Title: Lipids detected in blood plasma of adult male C57BL/6 mice fed chow

Blood plasma was taken by retro-orbital bleeding from adult (24-28 week) male C57BL/6 mice on a standard chow diet, after a four-hour fast, at three different times of day. Lipids were recovered from the organic phase of an automated methyl tert-butyl ether (MTBE)/methanol liquid-liquid extraction and measured by untargeted reversed-phase LC-MS in positive and negative ion modes.

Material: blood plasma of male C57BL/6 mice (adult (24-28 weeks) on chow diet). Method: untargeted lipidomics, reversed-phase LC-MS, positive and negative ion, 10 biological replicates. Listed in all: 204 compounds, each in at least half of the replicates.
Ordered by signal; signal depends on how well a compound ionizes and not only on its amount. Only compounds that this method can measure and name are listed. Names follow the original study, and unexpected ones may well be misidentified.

1. LPC 16:0/0:0
2. LPC 18:0/0:0
3. PC 18:1_18:2
4. LPC 22:6
5. LPC 18:1/0:0
6. LPC 20:4
7. PC 18:0/18:1
8. PC 18:0_20:3
9. PC 16:0_22:6
10. TG 16:0_16:1_18:0
11. LPC 16:0
12. LPC 18:2
13. PC 16:0/18:2
14. PC 16:1_18:2
15. LPC 18:2/0:0
16. PC 20:4_16:0
17. PC 22:6_17:0
18. SM 16:0;O2/18:1
19. LPC 20:3
20. PE 16:0_22:6
21. LPC 0:0/18:1
22. PC 16:0/18:3
23. TG 16:0_18:1_20:1
24. TG 18:1_18:2_20:2
25. LPC 20:5
26. PC O-16:0_20:4
27. PC 17:0_20:4
28. LPC 16:1
29. PC 18:2_18:1
30. PE 18:2_16:0
31. LPC 22:5/0:0
32. LPC 15:0/0:0
33. SM 18:0;O2/16:0
34. TG 14:0_16:0_18:2
35. TG 16:1_18:0_18:1
36. PC 18:3_18:2
37. PC O-16:0_18:2
38. CE 18:1
39. SM 17:1;O2/16:0
40. PC 16:0/16:0
41. LPC 20:1/0:0
42. TG 18:1_18:3_22:6
43. PC 18:1/22:6
44. PC 20:4_20:2
45. LPE 22:6
46. TG 16:0_18:0_20:4
47. PC 16:0/20:4
48. PC 18:1/18:1
49. CAR 16:0
50. TG 18:1_18:2_22:1
51. PC 16:0/20:1
52. PE P-18:0_22:6
53. LPC 24:0
54. LPC 20:2/0:0
55. PI 18:0_22:6
56. LPE 20:4
57. SM 18:1;O2/20:0
58. TG 20:4_20:5_22:6
59. TG 16:0_22:6_22:6
60. LPE 16:0/0:0
61. PC 18:1_18:1
62. LPE 18:0/0:0
63. PC 18:1_20:1
64. LPC 0:0/19:0
65. LPC 0:0/18:0
66. PC 20:3_20:4
67. PC P-16:0_20:3
68. LPE 18:2/0:0
69. PC 20:4_18:2
70. SM 34:2;O2
71. PC 18:2_15:0
72. LPC 22:0
73. PI 16:0_20:3
74. PC 22:6_18:2
75. TG 16:0_18:1_18:2
76. SM 17:2;O3/19:0
77. LPE 18:0
78. TG 18:0_18:1_22:5
79. LPC 14:0
80. HexCer 18:1;O2/16:0
81. PC P-18:0_20:4
82. LPC 19:0/0:0
83. LPC 18:3
84. LPC 17:0
85. PC P-18:1_16:0
86. LPC 17:1
87. TG 16:0_20:4_22:6
88. PC 17:0_22:6
89. TG 20:5_20:5_22:6
90. PC 16:1_22:6
91. LPC 0:0/22:5
92. Cer 18:0;O3/24:1
93. LPC 20:1
94. LPC 20:0/0:0
95. LPE 18:1/0:0
96. SM 18:2;O2/22:0
97. SM 18:1;O2/18:0
98. TG 16:0_16:0_18:0
99. LPC 24:1
100. PC 32:0
101. LPC 0:0/15:0
102. PC 22:5_18:1
103. PE 18:1_20:4
104. LPC 26:0
105. PC O-16:0_22:4
106. PC 20:2_22:6
107. GM2 18:1;O2/22:0
108. Cer 18:0;O3/22:0
109. PE 16:0_20:4
110. PC 18:1_18:3
111. LPC 22:4/0:0
112. PC O-20:0_18:1
113. PC P-16:1_20:3
114. LPC 0:0/20:2
115. PC 16:0_24:6
116. PI 18:1_18:1
117. LPC 0:0/20:1
118. SM 18:1;O2/21:1
119. PC 18:2/22:5
120. LPC P-18:1
121. SM 18:0;O2/16:1
122. SM 16:0;O2/24:0
123. TG 16:0_16:3_18:2
124. PC 20:4_15:0
125. PC P-16:0_20:5
126. PC P-16:1_22:4
127. DG 18:2_20:5
128. PC 20:5_18:2
129. SPB 16:2;O2
130. LPC 0:0/17:0
131. PC O-18:0_18:2
132. SM 18:1;O2/20:1
133. TG 12:0_16:0_18:1
134. LPE 0:0/16:0
135. TG 12:0_16:1_18:2
136. LPE 0:0/18:0
137. PI 19:0_20:4
138. SM 18:2;O2/20:0
139. PC 20:1_18:1
140. TG 18:2_18:3_20:4
141. PC 18:0_22:5
142. PE O-18:0/20:4
143. TG 18:0_18:1_22:4
144. SM 17:1;O2/20:0
145. PC 15:0_20:4
146. PC P-16:0_17:1
147. SPB 16:0;O2
148. LPE 0:0/18:2
149. SM 18:1;O2/18:1
150. LPC 19:1
151. PI 18:1_22:6
152. TG 18:1_22:5_22:6
153. TG 18:3_20:5_20:5
154. SM 16:1;O3/18:0
155. LPC 24:6
156. PE O-16:0_22:6
157. TG 18:0_18:1_20:0
158. PC P-18:0_20:3
159. SM 17:0;O2/24:2 or SM 15:0;O2/26:2
160. TG 12:1_16:0_18:2
161. LPE O-18:0
162. SM 18:1;O2/24:6
163. PC 20:4_14:0
164. LPC 19:0
165. DG 16:0_16:1
166. LPC 24:2
167. LPE P-16:0
168. PE P-18:1_18:3
169. GM2 20:0;O2/21:1
170. LPC 19:2
171. LPE 20:3
172. LPC 17:0/0:0
173. GM2 18:1;O2/22:1
174. PC P-18:1_20:4
175. PC 20:0_18:1
176. LPC 22:2
177. LPC 24:5
178. SM 18:1;O2/17:0
179. HexCer 18:1;O2/20:0
180. TG 14:1_20:5_22:6
181. LPC 0:0/20:0
182. LPE 0:0/18:1
183. DG 16:0_20:4
184. PC 44:10
185. SM 18:1;O2/18:2
186. LPC O-18:0
187. LPC 22:4
188. PC P-18:1_22:6
189. SM 18:0;O3/16:0
190. PC P-18:0_18:1
191. PS 18:3_18:0
192. HexCer 18:0;O3/24:1
193. PC 16:0_20:4
194. LPE 20:5
195. CAR 22:0
196. HexCer 18:0;O3/16:0
197. LPC 24:4
198. SM 18:2;O2/24:4
199. SPB 20:0;O
200. DG 20:5_20:5
201. SM 18:0;O2/20:0
202. SM 18:2;O2/20:1
203. PC 22:5_20:4
204. SM 18:1;O2/22:5

Lysophosphatidylcholines and phosphatidylcholines give the strongest signals. Choline-containing lipids ionize very efficiently, so these ranks reflect detector response more than molar amount, and neutral lipids such as cholesteryl esters are likely under-represented. Some lipids appear more than once under slightly different annotations, for example LPC 16:0, because they were detected as different ions.